== ynbE Outer membrane lipoprotein YnbE in Escherichia coli [P64448] ==

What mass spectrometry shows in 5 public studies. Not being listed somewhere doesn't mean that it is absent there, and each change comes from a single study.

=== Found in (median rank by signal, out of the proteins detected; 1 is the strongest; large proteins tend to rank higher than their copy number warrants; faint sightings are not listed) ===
- cultured cells — rank 1600 of 2500 (3 studies, 1500 to 1800)

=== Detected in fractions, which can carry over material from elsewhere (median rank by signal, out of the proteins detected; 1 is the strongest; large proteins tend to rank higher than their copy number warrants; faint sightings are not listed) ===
- cultured cells, membrane vesicles, gradient fraction 8 — rank 460 of 2000 (1 study)
- cultured cells, membrane vesicles — rank 420 of 1500 (1 study)
- cultured cells, membrane vesicles, gradient fraction 7 — rank 590 of 2000 (1 study)

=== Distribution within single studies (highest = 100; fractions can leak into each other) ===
- fractions of cultured cells: membrane vesicles, gradient fraction 8 100, membrane vesicles 88, membrane vesicles, gradient fraction 7 80, membranes 70, down to membrane vesicles, gradient fraction 3 9

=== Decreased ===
- Escherichia coli ATCC 25922 grown to early stationary phase in Mueller-Hinton broth | nitroxoline-resistant mutant M1 vs wild type | 2.4-fold (n=4)
- Escherichia coli BW25113 cells grown in Mueller Hinton broth, stationary phase | tolC ybjP double deletion vs wild type, stationary phase | 1.6-fold (n=3)